== Arabidopsis thaliana Small ribosomal subunit protein eS19y (RPS19B) ==

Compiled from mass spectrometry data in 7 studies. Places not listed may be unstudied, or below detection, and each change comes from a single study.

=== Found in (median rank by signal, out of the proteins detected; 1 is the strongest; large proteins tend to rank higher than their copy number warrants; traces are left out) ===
* root	no. 62 of 7600 (3 studies, 50 to 320)
* seedling (Arabidopsis thaliana with Actinacidiphila cocklensis)	no. 630 of 2400 (1 study)
* seedling (Arabidopsis thaliana with Actinacidiphila bryophytorum)	no. 640 of 2400 (1 study)
* whole plant	no. 1000 of 5400 (2 studies, 890 to 1200)

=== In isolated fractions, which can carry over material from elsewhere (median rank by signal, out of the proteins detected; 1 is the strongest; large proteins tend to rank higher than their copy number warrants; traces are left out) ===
* cell suspension culture, soluble fraction	no. 720 of 6000 (1 study)